## TOP6B (DNA topoisomerase 6 subunit B) in Arabidopsis thaliana

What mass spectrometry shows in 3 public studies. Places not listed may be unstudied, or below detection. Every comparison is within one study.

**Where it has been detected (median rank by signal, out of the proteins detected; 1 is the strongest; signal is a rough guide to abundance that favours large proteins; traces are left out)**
- whole plant; rank 6400 of 10000 (1 study)

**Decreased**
- leaves of 5-week-old Arabidopsis thaliana Col-0 plants | 8 h high light vs normal light, in deg1 mutant | 6.1× (n=4)

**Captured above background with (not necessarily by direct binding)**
- GFP-trap pull-downs from nuclei of Arabidopsis thaliana shoot tissue | AP1 pull-down vs YFP alone | quantified only in AP1 bait (n=3)
- GFP-trap pull-downs from nuclei of Arabidopsis thaliana shoot tissue | CHR4 pull-down vs YFP alone | 14× (n=3)